Bos taurus NAP1L4 – Nucleosome assembly protein 1-like 4

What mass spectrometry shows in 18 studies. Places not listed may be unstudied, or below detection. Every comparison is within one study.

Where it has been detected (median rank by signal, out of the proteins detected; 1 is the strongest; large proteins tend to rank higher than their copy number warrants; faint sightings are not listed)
- testis; rank 150 of 4400 (1 study)
- 8-12 cell embryo; rank 180 of 1600 (1 study)
- submandibular gland; rank 310 of 3100 (1 study)
- 4-6 cell embryo; rank 330 of 1600 (1 study)
- embryo; rank 340 of 1700 (1 study)
- arcuate nucleus; rank 660 of 4300 (1 study)
- anterior pituitary; rank 730 of 3800 (1 study)
- myoblasts; rank 910 of 4800 (1 study)
- endometrial epithelial cells; rank 580 of 1700 (1 study)
- rumen wall; rank 370 of 560 (1 study)
- cumulus cells; rank 760 of 2100 (1 study)
- cerebral cortex; rank 660 of 1200 (1 study)
- kidney; rank 1400 of 5200 (1 study)
- granulosa cells; rank 1300 of 4100 (1 study)
- corpus luteum; rank 810 of 1700 (1 study)
- blastocyst; rank 1200 of 2200 (2 studies, 680 to 1600)
- rumen epithelium; rank 1500 of 3000 (1 study)

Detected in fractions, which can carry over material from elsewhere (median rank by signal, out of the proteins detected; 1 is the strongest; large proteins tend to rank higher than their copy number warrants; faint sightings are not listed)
- lens cortex, soluble fraction; rank 44 of 710 (1 study)
- lens cortex, insoluble fraction; rank 110 of 1200 (1 study)
- ovarian medulla, decellularized extracellular matrix; rank 590 of 2200 (1 study)
- oviduct, decellularized extracellular matrix; rank 720 of 2500 (1 study)